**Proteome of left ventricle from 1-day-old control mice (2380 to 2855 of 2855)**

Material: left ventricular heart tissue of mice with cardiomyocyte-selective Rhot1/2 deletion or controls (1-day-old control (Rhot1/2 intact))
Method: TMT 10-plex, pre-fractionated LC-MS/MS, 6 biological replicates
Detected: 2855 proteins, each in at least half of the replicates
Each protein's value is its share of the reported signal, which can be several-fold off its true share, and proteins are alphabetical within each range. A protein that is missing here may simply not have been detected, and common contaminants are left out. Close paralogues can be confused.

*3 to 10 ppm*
Aak1 AP2-associated protein kinase 1 [Q3UHJ0]
Acad11 Acyl-CoA dehydrogenase family member 11 [Q80XL6]
Acox1 Peroxisomal acyl-coenzyme A oxidase 1 [Q9R0H0]
Actr10 Actin-related protein 10 [Q9QZB7]
Adcy6 Adenylate cyclase type 6 [Q01341]
Afm Afamin [O89020]
Aldh9a1 4-trimethylaminobutyraldehyde dehydrogenase [Q9JLJ2]
Ambp Protein AMBP [Q07456]
Ankrd1 Ankyrin repeat domain-containing protein 1 [Q9CR42]
Apob Apolipoprotein B-100 [E9Q414]
Arhgef12 Rho guanine nucleotide exchange factor 12 [Q8R4H2]
Arl1 ADP-ribosylation factor-like protein 1 [P61211]
Aspn Asporin [Q99MQ4]
Asrgl1 Isoaspartyl peptidase/L-asparaginase [Q8C0M9]
Atp6v0a1 V-type proton ATPase 116 kDa subunit a 1 [Q9Z1G4]
Atp6v1h V-type proton ATPase subunit H [Q8BVE3]
Atpaf2 ATP synthase mitochondrial F1 complex assembly factor 2 [Q91YY4]
Bag5 BAG family molecular chaperone regulator 5 [Q8CI32]
Bak1 Bcl-2 homologous antagonist/killer [O08734]
Bcap29 B-cell receptor-associated protein 29 [Q61334]
Birc6 Dual E2 ubiquitin-conjugating enzyme/E3 ubiquitin-protein ligase BIRC6 [O88738]
C4b Complement C4-B [P01029]
Carm1 Histone-arginine methyltransferase CARM1 [Q9WVG6]
Casp7 Caspase-7 [P97864]
Casz1 Zinc finger protein castor homolog 1 [Q9CWL2]
Ccdc127 Coiled-coil domain-containing protein 127 [Q3TC33]
Ccdc186 Coiled-coil domain-containing protein 186 [Q8C9S4]
Ccdc25 Coiled-coil domain-containing protein 25 [Q78PG9]
Ccdc6 Coiled-coil domain-containing protein 6 [D3YZP9]
Ccs Copper chaperone for superoxide dismutase [Q9WU84]
Cdc42bpb/Arhgap25/Cdc42bpa Serine/threonine-protein kinase MRCK beta [Q7TT50]
Cfd Complement factor D [P03953]
Chmp5 Charged multivesicular body protein 5 [Q9D7S9]
Ciao1 Probable cytosolic iron-sulfur protein assembly protein CIAO1 [Q99KN2]
Clu Clusterin [Q06890]
Cnot1 CCR4-NOT transcription complex subunit 1 [Q6ZQ08]
Cnpy3 Protein canopy homolog 3 [Q9DAU1]
Cnpy4 Protein canopy homolog 4 [Q8BQ47]
Coasy Bifunctional coenzyme A synthase [Q9DBL7]
Colgalt1 Procollagen galactosyltransferase 1 [Q8K297]
Cox8b Cytochrome c oxidase subunit 8B, mitochondrial [P48772]
Cryzl1 Quinone oxidoreductase-like protein 1 [Q921W4]
Cul4b Cullin-4B [A2A432]
Cyfip1 Cytoplasmic FMR1-interacting protein 1 [Q7TMB8]
Cygb Cytoglobin [Q9CX80]
D8Ertd738e Leydig cell tumor 10 kDa protein homolog [Q8R1F0]
Dhodh Dihydroorotate dehydrogenase (quinone), mitochondrial [O35435]
Dlg1 Disks large homolog 1 [Q811D0]
Dnmt3a DNA (cytosine-5)-methyltransferase 3A [O88508]
Eif2b1 Translation initiation factor eIF2B subunit alpha [Q99LC8]
Eif2b2 Translation initiation factor eIF2B subunit beta [Q99LD9]
Eif3m Eukaryotic translation initiation factor 3 subunit M [Q99JX4]
Erap1 Endoplasmic reticulum aminopeptidase 1 [Q9EQH2]
Erc1 ELKS/Rab6-interacting/CAST family member 1 [Q99MI1]
Ero1a ERO1-like protein alpha [Q8R180]
Exoc8 Exocyst complex component 8 [Q6PGF7]
Fam114a2 Protein FAM114A2 [Q8VE88]
Fbp2 Fructose-1,6-bisphosphatase isozyme 2 [P70695]
Fbxo40 F-box only protein 40 [P62932]
Fen1 Flap endonuclease 1 [P39749]
Filip1l Filamin A-interacting protein 1-like [Q6P6L0]
Frmd5 FERM domain-containing protein 5 [Q6P5H6]
Ftl1 Ferritin light chain 1 [P29391]
Fyn/Yes1/Lck/… Tyrosine-protein kinase Fyn [P39688]
Gabpb1 GA-binding protein subunit beta-1 [Q00420]
Gbp2 Guanylate-binding protein 2 [Q9Z0E6]
Gbp6 Guanylate-binding protein 6 [A0A0G2JDV3]
Gfer FAD-linked sulfhydryl oxidase ALR [P56213]
Gfpt1 Glutamine--fructose-6-phosphate aminotransferase [isomerizing] 1 [P47856]
Golga3 Golgin subfamily A member 3 [P55937]
Gpc6/Gpc4 Glypican-6 [Q9R087]
Gpcpd1 Glycerophosphocholine phosphodiesterase GPCPD1 [Q8C0L9]
Gucy1b1 Guanylate cyclase soluble subunit beta-1 [O54865]
Hars2 Histidine--tRNA ligase, mitochondrial [Q99KK9]
Higd2a HIG1 domain family member 2A [Q9CQJ1]
Hsbp1 Heat shock factor-binding protein 1 [Q9CQZ1]
Hspa14 Heat shock 70 kDa protein 14 [Q99M31]
Ikbip Inhibitor of nuclear factor kappa-B kinase-interacting protein [Q9DBZ1]
Ipo4 Importin-4 [Q8VI75]
Kcnj11 ATP-sensitive inward rectifier potassium channel 11 [Q61743]
Kdm1a Lysine-specific histone demethylase 1A [Q6ZQ88]
Kif1c/Kif1b Kinesin-like protein KIF1C [O35071]
Lancl2 LanC-like protein 2 [Q9JJK2]
Lnpk Endoplasmic reticulum junction formation protein lunapark [Q7TQ95]
Mff Mitochondrial fission factor [Q6PCP5]
Micall1 MICAL-like protein 1 [Q8BGT6]
Mmrn2 Multimerin-2 [A6H6E2]
Mri1 Methylthioribose-1-phosphate isomerase [Q9CQT1]
Mrpl15 Large ribosomal subunit protein uL15m [Q9CPR5]
Mrpl23 Large ribosomal subunit protein uL23m [O35972]
Mrps14 Small ribosomal subunit protein uS14m [Q9CR88]
Mrps21 Small ribosomal subunit protein bS21m [P58059]
Mterf2 Transcription termination factor 2, mitochondrial [Q8BKY8]
Mtm1 Myotubularin [Q9Z2C5]
Mtr Methionine synthase [A6H5Y3]
Mtrex Exosome RNA helicase MTR4 [Q9CZU3]
Myo10 Unconventional myosin-X [F8VQB6]
Myo1b Unconventional myosin-Ib [P46735]
Napg Gamma-soluble NSF attachment protein [Q9CWZ7]
Nfia/Nfic/Nfix/… Nuclear factor 1 A-type [Q02780]
Nhlrc2 NHL repeat-containing protein 2 [Q8BZW8]
Niban1 Protein Niban 1 [Q3UW53]
Nol3 Nucleolar protein 3 [Q9D1X0]
Nolc1 Nucleolar and coiled-body phosphoprotein 1 [E9Q5C9]
Nqo1 NAD(P)H dehydrogenase [quinone] 1 [Q64669]
Nrbp1 Nuclear receptor-binding protein [Q99J45]
Ntmt1 N-terminal Xaa-Pro-Lys N-methyltransferase 1 [Q8R2U4]
Nudcd1 NudC domain-containing protein 1 [Q6PIP5]
Nudt9/Trpm2 ADP-ribose pyrophosphatase, mitochondrial [Q8BVU5]
P3h1 Prolyl 3-hydroxylase 1 [Q3V1T4]
P4ha2 Prolyl 4-hydroxylase subunit alpha-2 [Q60716]
Pakap PALM2-AKAP2 fusion protein [O54931]
Pals2 Protein PALS2 [Q9JLB0]
Papln Papilin [Q9EPX2]
Pdcd10 Programmed cell death protein 10 [Q8VE70]
Pdk4 [Pyruvate dehydrogenase (acetyl-transferring)] kinase isozyme 4, mitochondrial [O70571]
Pdlim3 PDZ and LIM domain protein 3 [O70209]
Pdpr Pyruvate dehydrogenase phosphatase regulatory subunit, mitochondrial [Q7TSQ8]
Perm1 PGC-1 and ERR-induced regulator in muscle protein 1 [Q149B8]
Phldb1 Pleckstrin homology-like domain family B member 1 [Q6PDH0]
Pkig cAMP-dependent protein kinase inhibitor gamma [O70139]
Plscr1 Phospholipid scramblase 1 [Q9JJ00]
Ppm1f Protein phosphatase 1F [Q8CGA0]
Ppp1r14c Protein phosphatase 1 regulatory subunit 14C [Q8R4S0]
Prkra Interferon-inducible double-stranded RNA-dependent protein kinase activator A [Q9WTX2]
Prrc1 Protein PRRC1 [Q3UPH1]
Psd PH and SEC7 domain-containing protein 1 [Q5DTT2]
Ptcd2 Pentatricopeptide repeat-containing protein 2, mitochondrial [Q8R3K3]
Pycr3 Pyrroline-5-carboxylate reductase 3 [Q9DCC4]
Rab4b Ras-related protein Rab-4B [Q91ZR1]
Rabggtb Geranylgeranyl transferase type-2 subunit beta [P53612]
Ramac RNA guanine-N7 methyltransferase activating subunit [Q9CQY2]
Rhog Rho-related GTP-binding protein RhoG [P84096]
Rsl1d1 Ribosomal L1 domain-containing protein 1 [Q8BVY0]
S100a16 Protein S100-A16 [Q9D708]
Scamp3 Secretory carrier-associated membrane protein 3 [O35609]
Selenoo Protein adenylyltransferase SelO, mitochondrial [Q9DBC0]
Septin10 Septin-10 [Q8C650]
Smc4 Structural maintenance of chromosomes protein 4 [Q8CG47]
Smtn Smoothelin [Q921U8]
Smtnl2 Smoothelin-like protein 2 [Q8CI12]
Sncg Gamma-synuclein [Q9Z0F7]
Snrnp40 U5 small nuclear ribonucleoprotein 40 kDa protein [Q6PE01]
Spcs2 Signal peptidase complex subunit 2 [Q9CYN2]
Srm Spermidine synthase [Q64674]
Ssrp1 FACT complex subunit SSRP1 [Q08943]
Stk10 Serine/threonine-protein kinase 10 [O55098]
Stxbp1 Syntaxin-binding protein 1 [O08599]
Synj2bp Synaptojanin-2-binding protein [Q9D6K5]
Thyn1 Thymocyte nuclear protein 1 [Q91YJ3]
Tigar Fructose-2,6-bisphosphatase TIGAR [Q8BZA9]
Tinagl1 Tubulointerstitial nephritis antigen-like [Q99JR5]
Tjap1 Tight junction-associated protein 1 [Q9DCD5]
Tmem70 Transmembrane protein 70, mitochondrial [Q921N7]
Tmx3 Protein disulfide-isomerase TMX3 [Q8BXZ1]
Tnpo2 Transportin-2 [Q99LG2]
Top2a DNA topoisomerase 2-alpha [Q01320]
Tp53rkb EKC/KEOPS complex subunit Tp53rkb [Q99PW4]
Tpp1 Tripeptidyl-peptidase 1 [O89023]
Ttc19 Tetratricopeptide repeat protein 19, mitochondrial [Q8CC21]
Txlna Alpha-taxilin [Q6PAM1]
Ubac1 Ubiquitin-associated domain-containing protein 1 [Q8VDI7]
Ube2r2 Ubiquitin-conjugating enzyme E2 R2 [Q6ZWZ2]
Wdr18 WD repeat-containing protein 18 [Q4VBE8]
Wnk1 Serine/threonine-protein kinase WNK1 [P83741]
Yme1l1 ATP-dependent zinc metalloprotease YME1L1 [O88967]
Zc3h18 Zinc finger CCCH domain-containing protein 18 [Q0P678]

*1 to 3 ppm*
Aars2 Alanine--tRNA ligase, mitochondrial [Q14CH7]
Abcb10 ATP-binding cassette sub-family B member 10, mitochondrial [Q9JI39]
Abcf2 ATP-binding cassette sub-family F member 2 [Q99LE6]
Abcf3 ATP-binding cassette sub-family F member 3 [Q8K268]
Abi1 Abl interactor 1 [Q8CBW3]
Acap2 Arf-GAP with coiled-coil, ANK repeat and PH domain-containing protein 2 [Q6ZQK5]
Acsl3 Fatty acid CoA ligase Acsl3 [Q9CZW4]
Aida Axin interactor, dorsalization-associated protein [Q8C4Q6]
Aldh1a1/Aldh1a7 Aldehyde dehydrogenase 1A1 [P24549]
Ap3d1 AP-3 complex subunit delta-1 [O54774]
Apoc3 Apolipoprotein C-III [P33622]
Appl1 DCC-interacting protein 13-alpha [Q8K3H0]
Aqr RNA helicase aquarius [Q8CFQ3]
Arfgap1 ADP-ribosylation factor GTPase-activating protein 1 [Q9EPJ9]
Arvcf Splicing regulator ARVCF [P98203]
Asap2 Arf-GAP with SH3 domain, ANK repeat and PH domain-containing protein 2 [Q7SIG6]
Atg16l1 Autophagy-related protein 16-1 [Q8C0J2]
Atg4b Cysteine protease ATG4B [Q8BGE6]
Atp13a1 Endoplasmic reticulum transmembrane helix translocase [Q9EPE9]
Atp2b4 Plasma membrane calcium-transporting ATPase 4 [Q6Q477]
Bola2 BolA-like protein 2 [Q8BGS2]
Brd4 Bromodomain-containing protein 4 [Q9ESU6]
Bri3bp BRI3-binding protein [Q8BXV2]
Cacfd1 Calcium channel flower homolog [Q8BG21]
Cbr2 Carbonyl reductase [NADPH] 2 [P08074]
Ccny Cyclin-Y [Q8BGU5]
Cdc34 Ubiquitin-conjugating enzyme E2 R1 [Q8CFI2]
Cdc5l Cell division cycle 5-like protein [Q6A068]
Cgn Cingulin [P59242]
Chchd6 MICOS complex subunit Mic25 [Q91VN4]
Chid1 Chitinase domain-containing protein 1 [Q922Q9]
Chmp1a Charged multivesicular body protein 1a [Q921W0]
COA4 Cytochrome c oxidase assembly factor 4 homolog, mitochondrial [Q8BT51]
Coro7 Coronin-7 [Q9D2V7]
Cpped1 Serine/threonine-protein phosphatase CPPED1 [Q8BFS6]
Cpsf2 Cleavage and polyadenylation specificity factor subunit 2 [O35218]
Cpsf3 Cleavage and polyadenylation specificity factor subunit 3 [Q9QXK7]
Crot Peroxisomal carnitine O-octanoyltransferase [Q9DC50]
Cryz Quinone oxidoreductase [P47199]
Cyth1 Cytohesin-1 [Q9QX11]
Daam1 Disheveled-associated activator of morphogenesis 1 [Q8BPM0]
Ddrgk1 DDRGK domain-containing protein 1 [Q80WW9]
Ddx42 ATP-dependent RNA helicase DDX42 [Q810A7]
Dguok Deoxyguanosine kinase, mitochondrial [Q9QX60]
Diaph1 Protein diaphanous homolog 1 [O08808]
Dlgap4 Disks large-associated protein 4 [B1AZP2]
Dnajb2 DnaJ homolog subfamily B member 2 [Q9QYI5]
Dock7 Dedicator of cytokinesis protein 7 [Q8R1A4]
Dpf2 Zinc finger protein ubi-d4 [Q61103]
Drap1 Dr1-associated corepressor [Q9D6N5]
Edc4 Enhancer of mRNA-decapping protein 4 [Q3UJB9]
Eif2b4 Translation initiation factor eIF2B subunit delta [Q61749]
Eif2b5 Translation initiation factor eIF2B subunit epsilon [Q8CHW4]
Elp1 Elongator complex protein 1 [Q7TT37]
Emc4 ER membrane protein complex subunit 4 [Q9CZX9]
Emilin1 EMILIN-1 [Q99K41]
Ensa Alpha-endosulfine [P60840]
Entpd5 Ectonucleoside triphosphate diphosphohydrolase 5 [Q9WUZ9]
Exoc5 Exocyst complex component 5 [Q3TPX4]
Exoc7 Exocyst complex component 7 [O35250]
Exosc7 Exosome complex exonuclease RRP42 [Q9D0M0]
G6pdx/G6pd2 Glucose-6-phosphate 1-dehydrogenase X [Q00612]
Gap43 Neuromodulin [P06837]
Gdpd1 Lysophospholipase D GDPD1 [Q9CRY7]
Ggct Gamma-glutamylcyclotransferase [Q9D7X8]
Gigyf2 GRB10-interacting GYF protein 2 [Q6Y7W8]
Glul Glutamine synthetase [P15105]
Golga5 Golgin subfamily A member 5 [Q9QYE6]
Gripap1 GRIP1-associated protein 1 [Q8VD04]
Gstm7 Glutathione S-transferase Mu 7 [Q80W21]
Gtf2f1 General transcription factor IIF subunit 1 [Q3THK3]
Hbs1l HBS1-like protein [Q69ZS7]
Hectd1 E3 ubiquitin-protein ligase HECTD1 [Q69ZR2]
Hspa12a Heat shock 70 kDa protein 12A [Q8K0U4]
Hspbp1 Hsp70-binding protein 1 [Q99P31]
Ipo11 Importin-11 [Q8K2V6]
Itsn1 Intersectin-1 [Q9Z0R4]
Kifbp KIF-binding protein [Q6ZPU9]
Klc4 Kinesin light chain 4 [Q9DBS5]
Klhl40 Kelch-like protein 40 [Q9D783]
Kpna2 Importin subunit alpha-1 [P52293]
Kpna6 Importin subunit alpha-7 [O35345]
L2hgdh L-2-hydroxyglutarate dehydrogenase, mitochondrial [Q91YP0]
Lamtor1 Ragulator complex protein LAMTOR1 [Q9CQ22]
Larp4b La-related protein 4B [Q6A0A2]
Lgals3bp Galectin-3-binding protein [Q07797]
Lias Lipoyl synthase, mitochondrial [Q99M04]
Lin7c Protein lin-7 homolog C [O88952]
Luzp1 Leucine zipper protein 1 [Q8R4U7]
Map1lc3a Microtubule-associated protein 1 light chain 3 alpha [Q91VR7]
Map2k2 Dual specificity mitogen-activated protein kinase kinase 2 [Q63932]
Map2k3 Dual specificity mitogen-activated protein kinase kinase 3 [O09110]
Map4k4 Mitogen-activated protein kinase kinase kinase kinase 4 [P97820]
Map4k5 Mitogen-activated protein kinase kinase kinase kinase 5 [Q8BPM2]
Mbd3 Methyl-CpG-binding domain protein 3 [Q9Z2D8]
Mfap1b/Mfap1a Microfibrillar-associated protein 1B [C0HKD9]
Mfap5 Microfibrillar-associated protein 5 [Q9QZJ6]
Mgrn1 E3 ubiquitin-protein ligase MGRN1 [Q9D074]
Mical1 [F-actin]-monooxygenase MICAL1 [Q8VDP3]
Mical3 [F-actin]-monooxygenase MICAL3 [Q8CJ19]
Mkln1 Muskelin [O89050]
Mlf1 Myeloid leukemia factor 1 [Q9QWV4]
Mrpl16 Large ribosomal subunit protein uL16m [Q99N93]
Mrpl44 Large ribosomal subunit protein mL44 [Q9CY73]
Mrps18b Small ribosomal subunit protein mS40 [Q99N84]
Mtif3 Translation initiation factor IF-3, mitochondrial [Q9CZD5]
Mtor Serine/threonine-protein kinase mTOR [Q9JLN9]
Mtpap Poly(A) RNA polymerase, mitochondrial [Q9D0D3]
Myh3 Myosin-3 [P13541]
Mylk Myosin light chain kinase, smooth muscle [Q6PDN3]
Naa35 N-alpha-acetyltransferase 35, NatC auxiliary subunit [Q6PHQ8]
Ncald/Hpca/Hpcal1 Neurocalcin-delta [Q91X97]
Nek9 Serine/threonine-protein kinase Nek9 [Q8K1R7]
Nhp2 H/ACA ribonucleoprotein complex subunit 2 [Q9CRB2]
Nlrx1 NLR family member X1 [Q3TL44]
Nrp1 Neuropilin-1 [P97333]
Nub1 NEDD8 ultimate buster 1 [P54729]
Nucb2 Nucleobindin-2 [P81117]
Nudt8 Mitochondrial coenzyme A diphosphatase NUDT8 [Q9CR24]
Nup133 Nuclear pore complex protein Nup133 [Q8R0G9]
Nxf1 Nuclear RNA export factor 1 [Q99JX7]
Oard1 ADP-ribose glycohydrolase OARD1 [Q8R5F3]
Optn Optineurin [Q8K3K8]
Oxr1 Oxidation resistance protein 1 [Q4KMM3]
Paf1 RNA polymerase II-associated factor 1 homolog [Q8K2T8]
Palm Paralemmin-1 [Q9Z0P4]
Parp12 Protein mono-ADP-ribosyltransferase PARP12 [Q8BZ20]
Pcm1 Pericentriolar material 1 protein [Q9R0L6]
Pex14 Peroxisomal membrane protein PEX14 [Q9R0A0]
Pkia cAMP-dependent protein kinase inhibitor alpha [P63248]
Ppcs Phosphopantothenate--cysteine ligase [Q8VDG5]
Ppfia2/B3glct Liprin-alpha-2 [Q8BSS9]
Ppfibp1 Liprin-beta-1 [Q8C8U0]
Ppm1e Protein phosphatase 1E [Q80TL0]
Ppp1r1a Protein phosphatase 1 regulatory subunit 1A [Q9ERT9]
Prorsd1 Prolyl-tRNA synthetase associated domain-containing protein 1 [Q9D820]
Prp4k Serine/threonine-protein kinase PRP4 homolog [Q61136]
Prrc2a Protein PRRC2A [Q7TSC1]
Psme4 Proteasome activator complex subunit 4 [Q5SSW2]
Ptgis Prostacyclin synthase [O35074]
Ptpn23 Tyrosine-protein phosphatase non-receptor type 23 [Q6PB44]
Pyurf Protein preY, mitochondrial [Q9D1C3]
Rab3gap1 Rab3 GTPase-activating protein catalytic subunit [Q80UJ7]
Rab5a Ras-related protein Rab-5A [Q9CQD1]
Ranbp9/Ranbp10/Lonrf3 Ran-binding protein 9 [P69566]
Rangap1 Ran GTPase-activating protein 1 [P46061]
Rcor1/Rcor3 REST corepressor 1 [Q8CFE3]
Rdh14 Retinol dehydrogenase 14 [Q9ERI6]
Rfk Riboflavin kinase [Q8CFV9]
Rigi Antiviral innate immune response receptor RIG-I [Q6Q899]
Rmdn3 Regulator of microtubule dynamics protein 3 [Q3UJU9]
Rnf14 E3 ubiquitin-protein ligase RNF14 [Q9JI90]
RO60 RNA-binding protein Ro60 [O08848]
Rps27l Small ribosomal subunit protein eS27-like [Q6ZWY3]
Rrad GTP-binding protein RAD [O88667]
Sart1 U4/U6.U5 tri-snRNP-associated protein 1 [Q9Z315]
Scoc Short coiled-coil protein [Q78YZ6]
Scyl1 N-terminal kinase-like protein [Q9EQC5]
Sdhaf1 Succinate dehydrogenase assembly factor 1, mitochondrial [Q3U276]
Sdsl Serine dehydratase-like [Q8R238]
Serpina3n Serine protease inhibitor A3N [Q91WP6]
Sgce Epsilon-sarcoglycan [O70258]
Shroom3 Protein Shroom3 [Q9QXN0]
Slain2 SLAIN motif-containing protein 2 [Q8CI08]
Slc25a22/Slc25a18 Mitochondrial glutamate carrier 1 [Q9D6M3]
Slc25a42 Mitochondrial coenzyme A transporter SLC25A42 [Q8R0Y8]
Sltm SAFB-like transcription modulator [Q8CH25]
Smchd1 Structural maintenance of chromosomes flexible hinge domain-containing protein 1 [Q6P5D8]
Smndc1 Survival of motor neuron-related-splicing factor 30 [Q8BGT7]
Snf8 Vacuolar-sorting protein SNF8 [Q9CZ28]
Snx9 Sorting nexin-9 [Q91VH2]
Srpra Signal recognition particle receptor subunit alpha [Q9DBG7]
Srrm2 Serine/arginine repetitive matrix protein 2 [Q8BTI8]
Stag2 Cohesin subunit SA-2 [O35638]
Strn4 Striatin-4 [P58404]
Stxbp3 Syntaxin-binding protein 3 [Q60770]
Supt5h Transcription elongation factor SPT5 [O55201]
Sync Syncoilin [Q9EPM5]
Tars3 Threonine--tRNA ligase 2, cytoplasmic [Q8BLY2]
Tcap Telethonin [O70548]
Thbs1 Thrombospondin-1 [P35441]
Thbs4 Thrombospondin-4 [Q9Z1T2]
Tm9sf4 Transmembrane 9 superfamily member 4 [Q8BH24]
Tmem126a Transmembrane protein 126A [Q9D8Y1]
Tnks1bp1 182 kDa tankyrase-1-binding protein [P58871]
Trip12 E3 ubiquitin-protein ligase TRIP12 [G5E870]
Trmt112 Multifunctional methyltransferase subunit TRM112-like protein [Q9DCG9]
Tubg2/Tubg1 Tubulin gamma-2 chain [Q8VCK3]
Uaca/Fmnl1 Uveal autoantigen with coiled-coil domains and ankyrin repeats [Q8CGB3]
Uap1 UDP-N-acetylhexosamine pyrophosphorylase [Q91YN5]
Ubqln4 Ubiquilin-4 [Q99NB8]
Ufl1 E3 UFM1-protein ligase 1 [Q8CCJ3]
Umps Uridine 5'-monophosphate synthase [P13439]
Urod Uroporphyrinogen decarboxylase [P70697]
Vamp3 Vesicle-associated membrane protein 3 [P63024]
Vamp8 Vesicle-associated membrane protein 8 [O70404]
Vps37b Vacuolar protein sorting-associated protein 37B [Q8R0J7]
Vwa1 von Willebrand factor A domain-containing protein 1 [Q8R2Z5]
Yy1 Transcriptional repressor protein YY1 [Q00899]
Zyg11b Protein zyg-11 homolog B [Q3UFS0]

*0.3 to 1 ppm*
Abcb1a/Abcb1b ATP-dependent translocase ABCB1 [P21447]
Abr Active breakpoint cluster region-related protein [Q5SSL4]
Akap13 A-kinase anchor protein 13 [E9Q394]
Arhgap18 Rho GTPase-activating protein 18 [Q8K0Q5]
Bnip1 Vesicle transport protein SEC20 [Q6QD59]
Brcc3 Lys-63-specific deubiquitinase BRCC36 [P46737]
Bysl Bystin [O54825]
Card11 Caspase recruitment domain-containing protein 11 [Q8CIS0]
Cars2 Probable cysteine--tRNA ligase, mitochondrial [Q8BYM8]
Ccdc12 Coiled-coil domain-containing protein 12 [Q8R344]
Ccdc93 Coiled-coil domain-containing protein 93 [Q7TQK5]
Cd109 CD109 antigen [Q8R422]
Chd2 Chromodomain-helicase-DNA-binding protein 2 [E9PZM4]
Chm Rab proteins geranylgeranyltransferase component A 1 [Q9QXG2]
Csnk1a1/Csnk1e Casein kinase I isoform alpha [Q8BK63]
Cyth3 Cytohesin-3 [O08967]
Diaph2 Protein diaphanous homolog 2 [O70566]
Dnph1 5-hydroxymethyl-dUMP N-hydrolase [Q80VJ3]
Dpp8 Dipeptidyl peptidase 8 [Q80YA7]
Efl1 Elongation factor-like GTPase 1 [Q8C0D5]
Ehbp1 EH domain-binding protein 1 [Q69ZW3]
Eif4ebp2 Eukaryotic translation initiation factor 4E-binding protein 2 [P70445]
Eps8 Epidermal growth factor receptor kinase substrate 8 [Q08509]
Farp1 FERM, ARHGEF and pleckstrin domain-containing protein 1 [F8VPU2]
Fkbp15 FK506-binding protein 15 [Q6P9Q6]
Fsd2 Fibronectin type III and SPRY domain-containing protein 2 [Q8BZ52]
Galk2 N-acetylgalactosamine kinase [Q68FH4]
Galnt2 Polypeptide N-acetylgalactosaminyltransferase 2 [Q6PB93]
Gda Guanine deaminase [Q9R111]
Gga2 ADP-ribosylation factor-binding protein GGA2 [Q6P5E6]
Gnat1/Gnat3/Gnat2 Guanine nucleotide-binding protein G(t) subunit alpha-1 [P20612]
Golim4 Golgi integral membrane protein 4 [Q8BXA1]
Gon7 EKC/KEOPS complex subunit GON7 [P0C8B4]
Gpsm1 G-protein-signaling modulator 1 [Q6IR34]
Grb14 Growth factor receptor-bound protein 14 [Q9JLM9]
Gtf3c1/Cep131 General transcription factor 3C polypeptide 1 [Q8K284]
Gvin1 Interferon-induced very large GTPase 1 [Q80SU7]
Lamtor2 Ragulator complex protein LAMTOR2 [Q9JHS3]
Lbh Protein LBH [Q9CX60]
Lemd2 LEM domain-containing protein 2 [Q6DVA0]
Maea E3 ubiquitin-protein transferase MAEA [Q4VC33]
Mcmbp Mini-chromosome maintenance complex-binding protein [Q8R3C0]
Med1 Mediator of RNA polymerase II transcription subunit 1 [Q925J9]
Mms19 MMS19 nucleotide excision repair protein homolog [Q9D071]
Mrpl40 Large ribosomal subunit protein mL40 [Q9Z2Q5]
Mta1 Metastasis-associated protein MTA1 [Q8K4B0]
Naa30 N-alpha-acetyltransferase 30 [Q8CES0]
Nat10 RNA cytidine acetyltransferase [Q8K224]
Nat2/Nat3/Nat1 Arylamine N-acetyltransferase 2 [P50295]
Ncapd2 Condensin complex subunit 1 [Q8K2Z4]
Ncaph Condensin complex subunit 2 [Q8C156]
Ndrg3 Protein NDRG3 [Q9QYF9]
Ndufaf7 Protein arginine methyltransferase NDUFAF7, mitochondrial [Q9CWG8]
Ngp Neutrophilic granule protein [O08692]
Nup98 Nuclear pore complex protein Nup98-Nup96 [Q6PFD9]
Pelo Protein pelota homolog [Q80X73]
Pfkfb2 6-phosphofructo-2-kinase/fructose-2,6-bisphosphatase 2 [P70265]
Pi4ka Phosphatidylinositol 4-kinase alpha [E9Q3L2]
Plekha6 Pleckstrin homology domain-containing family A member 6 [Q7TQG1]
Plin5 Perilipin-5 [Q8BVZ1]
Polr1c DNA-directed RNA polymerases I and III subunit RPAC1 [P52432]
Polr2i DNA-directed RNA polymerase II subunit RPB9 [P60898]
Ppp1r8 Nuclear inhibitor of protein phosphatase 1 [Q8R3G1]
Raver1 Ribonucleoprotein PTB-binding 1 [Q9CW46]
Rraga/Rragb Ras-related GTP-binding protein A [Q80X95]
Slc4a3/Slc4a2 Anion exchange protein 3 [P16283]
Slc7a5 Large neutral amino acids transporter small subunit 1 [Q9Z127]
Smarca4 SWI/SNF-related matrix-associated actin-dependent regulator of chromatin subfamily A member 4 [Q3TKT4]
Smim8 Small integral membrane protein 8 [Q9CQQ0]
Smpd2 Sphingomyelin phosphodiesterase 2 [O70572]
Snap23 Synaptosomal-associated protein 23 [O09044]
Snap29 Synaptosomal-associated protein 29 [Q9ERB0]
Son Protein SON [Q9QX47]
Spc24 Kinetochore protein Spc24 [Q9D083]
Sptlc1 Serine palmitoyltransferase 1 [O35704]
Stab1/Ucn Stabilin-1 [Q8R4Y4]
Sun2 SUN domain-containing protein 2 [Q8BJS4]
Tcea1 Transcription elongation factor A protein 1 [P10711]
Trabd TraB domain-containing protein [Q99JY4]
Trim47 E3 ubiquitin-protein ligase TRIM47 [Q8C0E3]
Trip13 Pachytene checkpoint protein 2 homolog [Q3UA06]
Ttll12 Tubulin--tyrosine ligase-like protein 12 [Q3UDE2]
Utp3 Something about silencing protein 10 [Q9JI13]
Vps37c Vacuolar protein sorting-associated protein 37C [Q8R105]
Washc2 WASH complex subunit 2 [Q6PGL7]
Washc4 WASH complex subunit 4 [Q3UMB9]
Xrn2 5'-3' exoribonuclease 2 [Q9DBR1]
Zng1 Zinc-regulated GTPase metalloprotein activator 1 [Q8VEH6]

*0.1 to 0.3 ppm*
Abcc1 Multidrug resistance-associated protein 1 [O35379]
Ampd2 AMP deaminase 2 [Q9DBT5]
Atl2 Atlastin-2 [Q6PA06]
Atp6v1d V-type proton ATPase subunit D [P57746]
Atxn3 Ataxin-3 [Q9CVD2]
CEFIP Cardiac-enriched FHL2-interacting protein [D3Z1D3]
Cpsf1 Cleavage and polyadenylation specificity factor subunit 1 [Q9EPU4]
Crnkl1 Crooked neck-like protein 1 [P63154]
Dcun1d2 DCN1-like protein 2 [Q8BZJ7]
Fbln2 Fibulin-2 [P37889]
Fem1aa/Fem1al Protein fem-1 homolog A-A [Q9Z2G1]
Izumo1 Izumo sperm-egg fusion protein 1 [Q9D9J7]
Miga2 Mitoguardin 2 [Q8BK03]
Nudcd3 NudC domain-containing protein 3 [Q8R1N4]
Sash1 SAM and SH3 domain-containing protein 1 [P59808]
Sec23b Protein transport protein Sec23B [Q9D662]
Supt6h Transcription elongation factor SPT6 [Q62383]
Utp6 U3 small nucleolar RNA-associated protein 6 homolog [Q8VCY6]
Xirp2 Xin actin-binding repeat-containing protein 2 [Q4U4S6]
Xpo5 Exportin-5 [Q924C1]

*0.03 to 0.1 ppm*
Nos3 Nitric oxide synthase 3 [P70313]